**TG 57:8**

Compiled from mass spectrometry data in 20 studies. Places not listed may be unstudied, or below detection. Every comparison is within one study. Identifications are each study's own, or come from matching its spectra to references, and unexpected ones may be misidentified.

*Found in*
  liver (Mus musculus)	4 studies
  blood plasma (Homo sapiens)	3 studies
  blood serum (Homo sapiens)	2 studies
  skeletal muscle (Mus musculus)	2 studies
  Huh7 cells (Homo sapiens)	1 study
  Huh-7 Lok cells (Homo sapiens)	1 study
  Hep3B cells (Homo sapiens)	1 study
  epididymal adipose tissue (Mus musculus)	1 study
  kidney (Mus musculus)	1 study
  heart (Mus musculus)	1 study
  cerebral cortex (Mus musculus)	1 study
  blood plasma (Rattus norvegicus)	1 study
  supraspinatus muscle (Rattus norvegicus)	1 study
  distal colon (Rattus norvegicus)	1 study
  blood serum (Rattus norvegicus)	1 study

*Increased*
  fish oil vs no fish oil, without tumor, in distal colon of rats: 10× (n=3)
  oleic acid (24 h) vs basal medium, in wild-type PNPLA3 cells, in human Hep3B cells expressing wild-type PNPLA3: 2.7× (n=12)
  60 days after rotator cuff tear vs before tear, in left supraspinatus muscle of rats: 3.2× (n=5)

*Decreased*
  lauric acid-rich diet vs normal chow, both with vehicle, in plasma of female mice with experimental autoimmune encephalomyelitis: 14× (n=9)